**Small molecules and lipids in blood plasma of sedentary young adult male F344 rats (HILIC positive mode)**

Plasma came from six-month-old male Fischer 344 rats kept sedentary for eight weeks as controls for a treadmill endurance-training program. Their handling matched that of the trained rats, including time on a stationary treadmill five days a week. Extracts were analysed by hydrophilic-interaction liquid chromatography coupled to positive-ion high-resolution mass spectrometry.

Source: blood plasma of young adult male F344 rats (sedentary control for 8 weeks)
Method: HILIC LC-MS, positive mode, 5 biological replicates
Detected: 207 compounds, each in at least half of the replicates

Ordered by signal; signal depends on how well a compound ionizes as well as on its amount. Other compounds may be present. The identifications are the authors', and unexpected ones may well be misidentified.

Metabolite	Seen in
Leucine	5/5
Valine	5/5
Isoleucine	5/5
Tryptophan	5/5
PC 36:2	5/5
LPC 16:0	5/5
CAR 2:0	5/5
Tyrosine	5/5
Carnitine	5/5
Betaine	5/5
LPC 18:0	5/5
LPC 18:2	5/5
LPC 20:4	5/5
SM 34:1;O2	5/5
ADMA	5/5
Phosphocholine	5/5
Sarcosine	5/5
SDMA	5/5
LPC 18:1	5/5
Glutamine	5/5
SM 40:1;O2	5/5
LPC 18:3	5/5
PC 34:3	5/5
N1-Methyl-2-pyridone-5-carboxamide	5/5
Creatine	5/5
Proline betaine	5/5
Lysine	5/5
Proline	5/5
Arginine	5/5
PE 38:4	5/5
SM with a 22:1 acyl chain	5/5
PE P-38:5	5/5
LPC 20:3	5/5
GABA	5/5
CAR 4:0	5/5
Choline	5/5
LPC 22:6	5/5
Taurine	5/5
SM with a 18:0 acyl chain	5/5
Phenylalanine	5/5
CAR 3:0	5/5
Cer 18:1;O2/24:1	5/5
Bilirubin	5/5
LPC 16:1	5/5
Pantothenic acid	5/5
LPE 18:0	5/5
SM 34:2;O2	5/5
LPC 20:5	5/5
Trigonelline	5/5
Creatinine	5/5
DMGV	5/5
PC 32:2	5/5
PE P-36:5	5/5
2'-Deoxycytidine	5/5
Histidine	5/5
PE P-38:6	5/5
LPE 20:0	5/5
Aspartic acid	5/5
PE 36:4	5/5
PC 34:4	5/5
Indole	5/5
PE P-40:7	5/5
Nicotinamide	5/5
Gamma-butyrobetaine	5/5
PC 30:0	5/5
PE 36:2	5/5
PC O-36:5	5/5
LPE 16:0	5/5
SM 38:1;O2	5/5
3-Guanidinopropionic acid	5/5
LPC 14:0	5/5
PE 38:6	5/5
SM with a 18:1 acyl chain	5/5
CAR 16:0	5/5
Cer 18:1;O2/16:0	5/5
Pseudouridine	5/5
Citrulline	5/5
LPC 22:5	5/5
Thiamine	5/5
Cytidine	5/5
1-Methylnicotinamide	5/5
N-Acetylputrescine	5/5
Methionine	5/5
PE P-38:7	5/5
PE 40:6	5/5
Anthranilic acid	5/5
PE 34:0	5/5
PE 34:2	5/5
Glycocholic acid	5/5
CAR 5:0	5/5
PC O-38:6	5/5
1-Methyladenosine	5/5
3-Methylhistidine	5/5
Alanine	5/5
LPC 20:1	5/5
Glycerophosphocholine	5/5
CAR 18:1	5/5
Allantoin	5/5
NMMA	5/5
N6,N6,N6-Trimethyllysine	5/5
LPC P-18:1	5/5
Biliverdin	5/5
LPE 18:2	5/5
5-Methylcytidine	5/5
PC P-38:7	5/5
Threonine	5/5
LPE 20:4	5/5
Hippuric acid	5/5
Retinol	5/5
Homocysteine	5/5
N-Acetylornithine	5/5
Dimethylglycine	5/5
Ornithine	5/5
CAR 18:2	5/5
PE P-36:3	5/5
Hydroxyproline	5/5
CAR 4:0;OH	5/5
Phenylacetylglycine	5/5
CAR 26:0	5/5
LPE 18:1	5/5
Asparagine	5/5
Adenosine	5/5
CAR 18:0	5/5
Glutamic acid	5/5
Uric acid	5/5
CAR 14:0	5/5
PE P-34:2	5/5
Imidazolepropionic acid	5/5
2-Aminooctanoic acid	5/5
Pipecolic acid	5/5
LPC 22:4	5/5
CAR 14:1	5/5
Serotonin	5/5
Urocanic acid	5/5
N4-Acetylcytidine	5/5
Histamine	5/5
LPE 22:6	5/5
Sphingosine	5/5
CAR 6:0	5/5
5-Methylcytosine	5/5
N1-Acetylspermidine	5/5
LPE 18:3	5/5
LPE 20:1	5/5
Sphinganine	5/5
N-Acetyltryptophan	5/5
PC O-34:3	5/5
PE P-34:3	5/5
LPC 24:0	5/5
LPC P-16:1	5/5
Homoarginine	5/5
Methylimidazoleacetic acid	5/5
Glycine	5/5
N-Methylproline	5/5
N-Carbamoyl-beta-alanine	5/5
CAR 12:0	5/5
7-Methylguanine	5/5
Inosine	5/5
Serine	5/5
CAR 14:2	5/5
N-Acetylgalactosamine	5/5
Kynurenic acid	5/5
N-Acetylleucine	5/5
PS P-36:2	5/5
Imidazoleacetic acid	5/5
4-Pyridoxic acid	5/5
Acisoga	5/5
CAR 10:0	5/5
N6-Acetyllysine	5/5
Guanidoacetic acid	5/5
SM with a 14:0 acyl chain	5/5
Glycodeoxycholic acid or Glycochenodeoxycholic acid	5/5
N6-Methyllysine	5/5
Phenylacetylglutamine	5/5
CAR 20:4	5/5
N6,N6-Dimethyllysine	5/5
N2,N2-Dimethylguanosine	5/5
Cortisol	5/5
Putrescine	5/5
Homocitrulline	5/5
4-Acetamidobutanoic acid	5/5
Linoleoyl ethanolamide	5/5
CAR 8:0	5/5
N-Lauroylglycine	5/5
2'-Deoxyuridine	5/5
CAR 18:1;OH	5/5
Pro-Gly	5/5
N-Acetylphenylalanine	5/5
Anserine	5/5
Methionine sulfoxide	5/5
CAR 16:0;OH	5/5
Biotin	5/5
CAR 12:1	5/5
Glutamyl-lysine	5/5
N-Acetylhistamine	5/5
CAR 7:0	5/5
4-Aminohippuric acid	5/5
Hypotaurine	5/5
CAR 5:1	5/5
Cystine	5/5
N-alpha-Acetylarginine	5/5
N-Acetylalanine	5/5
5-Hydroxytryptophol	5/5
Acetylcholine	5/5
1-Methylguanosine	5/5
N-Acetylaspartic acid	5/5
Xanthosine	4/5
Methylguanidine	5/5

The top of the list is led by leucine, valine, isoleucine and tryptophan, followed by phosphatidylcholine 36:2, lysophosphatidylcholines, acetylcarnitine and free carnitine. Intensities reflect ionization efficiency as well as concentration, so a polar amino acid and a phospholipid at similar ranks need not be present at similar amounts.